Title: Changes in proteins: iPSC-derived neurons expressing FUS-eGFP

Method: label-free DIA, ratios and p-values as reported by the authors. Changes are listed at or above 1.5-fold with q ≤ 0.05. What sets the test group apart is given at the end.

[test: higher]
- AP1S1, AP-1 complex subunit sigma-1A | 8.5x
- EHD4, EH domain-containing protein 4 | 6.7x
- MRGBP, MRG/MORF4L-binding protein | 5.7x
- DNAJC9, DnaJ homolog subfamily C member 9 | 4.6x
- ST3GAL1, CMP-N-acetylneuraminate-beta-galactosamide-alpha-2,3-sialyltransferase 1 | 4.1x
- B4GALT5, Beta-1,4-galactosyltransferase 5 | 3.2x
- RPP40, Ribonuclease P protein subunit p40 | 2.2x
- TST, Thiosulfate sulfurtransferase | 2.1x
- EFHD2, EF-hand domain-containing protein D2 | 2x
- ANP32E, Acidic leucine-rich nuclear phosphoprotein 32 family member E | 1.8x
- PNO1, RNA-binding protein PNO1 | 1.8x
- RB1CC1, RB1-inducible coiled-coil protein 1 | 1.6x
- SKIC8, Superkiller complex protein 8 | 1.6x

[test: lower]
- GLG1, Golgi apparatus protein 1 | 1.9x
- PLOD2, Procollagen-lysine,2-oxoglutarate 5-dioxygenase 2 | 1.8x
- SDF4, 45 kDa calcium-binding protein | 1.8x
- TPST1, Protein-tyrosine sulfotransferase 1 | 1.5x
- CPD, Carboxypeptidase D | 1.5x

The two groups: 10 nM obatoclax (24 h) vs DMSO, in P525L mutant FUS-eGFP neurons. Human induced pluripotent stem cells carrying an eGFP-tagged FUS with the P525L mutation were differentiated into neurons and treated for 24 h with 10 nM obatoclax or with DMSO as the vehicle. P525L disrupts the nuclear localization signal of FUS, so the protein accumulates in the cytoplasm, and it causes an aggressive familial form of ALS. Obatoclax is a BH3 mimetic that binds BCL2-family proteins. It was chosen to release beclin 1 (BECN1) from its inhibitory complex with BCL2 and so increase autophagy.

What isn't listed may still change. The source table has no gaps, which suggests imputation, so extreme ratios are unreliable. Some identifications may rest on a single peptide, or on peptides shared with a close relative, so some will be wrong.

Few proteins pass the significance threshold. Those that rise include the glycosylation enzymes ST3GAL1 and B4GALT5, the endocytic trafficking proteins AP1S1 and EHD4, and the autophagy initiation factor RB1CC1 (FIP200). Those that fall are mostly residents of the Golgi and secretory pathway (GLG1, SDF4, TPST1, CPD, PLOD2); in label-free data with missing-value imputation, the largest folds may be inflated. The three replicates are independent experiments on neurons from a single cell line, not separate individuals.